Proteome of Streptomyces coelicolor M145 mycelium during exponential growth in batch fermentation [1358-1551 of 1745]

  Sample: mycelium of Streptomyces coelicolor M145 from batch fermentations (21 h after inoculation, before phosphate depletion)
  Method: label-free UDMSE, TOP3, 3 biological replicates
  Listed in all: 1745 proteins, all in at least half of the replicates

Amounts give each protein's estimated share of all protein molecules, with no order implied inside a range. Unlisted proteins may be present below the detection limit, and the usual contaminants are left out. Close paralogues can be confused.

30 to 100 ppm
  aguA – Putative agmatine deiminase
  cyp158a1 – Biflaviolin synthase CYP158A1
  dnaA – Chromosomal replication initiator protein DnaA
  dnaJ1 – Chaperone protein DnaJ 1
  dut – Deoxyuridine 5'-triphosphate nucleotidohydrolase
  dxr – 1-deoxy-D-xylulose 5-phosphate reductoisomerase
  eno2 – Enolase 2
  fbpC – Fe(3+) ions import ATP-binding protein FbpC
  fumC – Fumarate hydratase class II
  glpK2 – Glycerol kinase 2
  gpsA – Glycerol-3-phosphate dehydrogenase [NAD(P)+]
  kdpC – Potassium-transporting ATPase KdpC subunit
  lipB – Octanoyltransferase
  nadB – L-aspartate oxidase
  rho – Transcription termination factor Rho
  SCO0033 – putative secreted neuraminidase
  SCO0098 – putative transposase
  SCO0181 – UspA domain-containing protein
  SCO0190 – putative methyltransferase
  SCO0208 – pyruvate phosphate dikinase
  SCO0210 – CBS domain-containing protein
  SCO0245 – putative integral membrane protein
  SCO0297 – putative secreted protein
  SCO0357 – probable GntR-family regulator (putative secreted protein)
  SCO0395 – putative epimerase/dehydratase
  SCO0488 – putative hydrolase
  SCO0617 – Probable phosphoketolase
  SCO0659 – putative DeoR-family transcriptional regulator.
  SCO0702 – putative regulator
  SCO0782 – Putative ribose-phosphate pyrophosphokinase
  SCO0824 – putative ABC transporter ATP-binding protein
  SCO0922 – putative reductase iron-sulfur protein
  SCO0929 – SAM-dependent methyltransferase
  SCO0957 – putative oxidoreductase
  SCO1054 – putative aminotransferase
  SCO1059 – putative beta-glucosidase
  SCO1133 – putative oxidoreductase_ molybdopterin binding subunit
  SCO1155 – Roadblock/LAMTOR2 domain-containing protein
  SCO1162 – putative methyltransferase
  SCO1261 – putative transcriptional regulatory protein
  SCO1262 – putative gntR-family transcriptional regulator
  SCO1285 – putative ketoreductase
  SCO1295 – putative AsnC-family transcriptional regulatory protein
  SCO1301 – putative exonuclease
  SCO1335 – putative oxidoreductase
  SCO1390 – putative PTS system sugar phosphotransferase component IIA
  SCO1402 – putative large secreted protein
  SCO1403 – putative membrane protein
  SCO1530 – HIT domain-containing protein
  SCO1569 – putative oxidoreductase
  SCO1639 – putative secreted peptidyl-prolyl cis-trans isomerase protein
  SCO1694 – putative penicillin acylase
  SCO1706 – putative aldehyde dehydrogenase
  SCO1721 – Uncharacterized protein
  SCO1755 – Transferase
  SCO1759 – putative transferase
  SCO1859 – putative aminotransferase
  SCO1872 – putative IclR-family transcriptional regulator
  SCO1964 – putative export associated protein
  SCO2100 – putative transcriptional regulator
  SCO2120 – putative two-component system regulator
  SCO2130 – Calcineurin-like phosphoesterase domain-containing protein
  SCO2136 – putative secreted protein
  SCO2138 – Uncharacterized protein
  SCO2146 – putative aminotransferase
  SCO2231 – putative maltose-binding protein
  SCO2275 – putative lipoprotein.
  SCO2278 – Uncharacterized lipoprotein SCO2278
  SCO2282 – rRNA methyltransferase
  SCO2363 – putative ATP/GTP-binding protein
  SCO2386 – PucR family transcriptional regulator
  SCO2404 – putative sugar-binding receptor
  SCO2405 – putative sugar-transport ATP binding protein
  SCO2438 – putative secreted protein
  SCO2444 – putative fatty acid synthase
  SCO2469 – putative reductase
  SCO2494 – putative pyruvate phosphate dikinase
  SCO2578 – putative membrane protein.
  SCO2600 – DUF2344 domain-containing protein
  SCO2696 – putative 2-hydroxyacid-family dehydrogenase
  SCO2726 – methylmalonic acid semialdehyde dehydrogenase
  SCO2754 – Xylose isomerase-like TIM barrel domain-containing protein
  SCO2770 – agmatinase
  SCO2816 – Luciferase-like domain-containing protein
  SCO2861 – hypothetical protein SCE20.35.
  SCO2871 – MvdD-like pre-ATP grasp domain-containing protein
  SCO2882 – putative conserved ATP/GTP-binding protein
  SCO2934 – putative secreted protein
  SCO2940 – putative oxidoreductase
  SCO2952 – putative helicase protein
  SCO2978 – putative secreted protein
  SCO3018 – putative regulatory protein
  SCO3041 – AMP-dependent synthetase/ligase domain-containing protein
  SCO3074 – putative integral membrane protein
  SCO3138 – galactose-1-phosphate uridylyltransferase
  SCO3188 – Purine nucleoside phosphorylase
  SCO3306 – putative aminotransferase
  SCO3322 – putative membrane protein
  SCO3324 – DUF5667 domain-containing protein
  SCO3342 – putative glycine-rich secreted protein
  SCO3351 – putative DNA repair protein
  SCO3353 – Uncharacterized protein
  SCO3398 – putative dihydropteroate synthase
  SCO3478 – putative dehydrogenase
  SCO3486 – 3,6-anhydro-alpha-L-galactose dehydrogenase
  SCO3526 – TraD/TraG TraM recognition site domain-containing protein
  SCO3538 – Uncharacterized protein
  SCO3582 – putative secreted protein
  SCO3638 – putative two-component system regulator
  SCO3652 – putative membrane protein
  SCO3688 – Coenzyme Q-binding protein COQ10 START domain-containing protein
  SCO3727 – putative stress response protein
  SCO3756 – putative two component system response regulator
  SCO3766 – Sporulation protein
  SCO3790 – PhoX family protein
  SCO3794 – putative glycosyl transferase
  SCO3843 – FHA domain-containing protein
  SCO3851 – putative glutamine amidotransferase
  SCO3866 – Methyltransferase FkbM domain-containing protein
  SCO3948 – putative two component sensor
  SCO3962 – prephenate dehydratase
  SCO4043 – Type II toxin-antitoxin system VapB family antitoxin
  SCO4085 – lipoprotein
  SCO4168 – putative oxidoreductase
  SCO4185 – Asparaginase
  SCO4316 – putative ATP/GTP binding protein
  SCO4330 – DUF3027 domain-containing protein
  SCO4339 – putative reductase
  SCO4382 – putative acyl CoA dehydrogenase
  SCO4399 – Transcriptional regulator
  SCO4417 – putative acetyltransferase
  SCO4441 – putative DNA-binding protein
  SCO4456 – putative membrane-associated oxidoreductase
  SCO4675 – Rpn family recombination-promoting nuclease/putative transposase
  SCO4764 – putative dehydrogenase
  SCO4920 – putative deoR-family transcriptional regulator
  SCO4987 – putative D-amino acid deaminase
  SCO5029 – putative secreted protein
  SCO5048 – putative secreted protein
  SCO5074 – putative dehydratase
  SCO5164 – NYN domain-containing protein
  SCO5176 – putative reductase
  SCO5203 – Uncharacterized protein
  SCO5243 – RNA polymerase sigma factor
  SCO5277 – putative magnesium chelatase
  SCO5393 – putative ABC transporter ATP-binding subunit
  SCO5459 – putative enoyl-coA hydratase
  SCO5486 – putative pyridoxal-phosphate-dependent aminotransferase
  SCO5506 – putative regulatory protein
  SCO5537 – putative ATP/GTP binding protein
  SCO5558 – putative acyltransferase
  SCO5747 – putative regulatory protein
  SCO5783 – RCK C-terminal domain-containing protein
  SCO5808 – Histidine phosphatase family protein
  SCO5817 – putative DNA hydrolase with mutT domain
  SCO5828 – putative two-component transcriptional regulator
  SCO5832 – putative citrate synthase
  SCO5842 – N-acetyltransferase domain-containing protein
  SCO5855 – putative DNA-binding protein
  SCO5884 – Uncharacterized protein
  SCO5886 – 3-oxoacyl-[acyl-carrier-protein] synthase II
  SCO5893 – oxidoreductase
  SCO5931 – xylanase A
  SCO5952 – putative membrane protein
  SCO5973 – putative phosphatase
  SCO6094 – putative transport system integral membrane protein
  SCO6211 – putative uricase
  SCO6282 – putative 3-oxoacyl-[acyl-carrier protein] reductase
  SCO6284 – putative decarboxylase
  SCO6407 – putative gamma-glutamyltranspeptidase (putative secreted protein)
  SCO6431 – putative peptide synthase
  SCO6437 – ATP-grasp domain-containing protein
  SCO6450 – Macro domain-containing protein SCO6450
  SCO6474 – putative transcriptional regulator
  SCO6510 – Methyltransferase domain-containing protein
  SCO6755 – putative transferase
  SCO6762 – putative phytoene dehydrogenase
  SCO6953 – Restriction endonuclease type IV Mrr domain-containing protein
  SCO6961 – Amidohydrolase-related domain-containing protein
  SCO7013 – putative sugar-binding lipoprotein.
  SCO7027 – probable LacI-family transcriptional regulator
  SCO7119 – putative dehydrogenase
  SCO7124 – pyruvate dehydrogenase E1 component
  SCO7137 – putative regulatory protein
  SCO7252 – putative regulatory protein
  SCO7453 – putative secreted protein
  SCO7511 – glyceraldehyde 3-phosphate dehydrogenase
  SCO7705 – putative oxidoreductase
  SCO7820 – Uncharacterized protein
  tatB – Sec-independent protein translocase protein TatB
  thiG – Thiazole synthase
  tilS – tRNA(Ile)-lysidine synthase
  tsaD – tRNA N6-adenosine threonylcarbamoyltransferase
  uppS1 – Isoprenyl transferase 1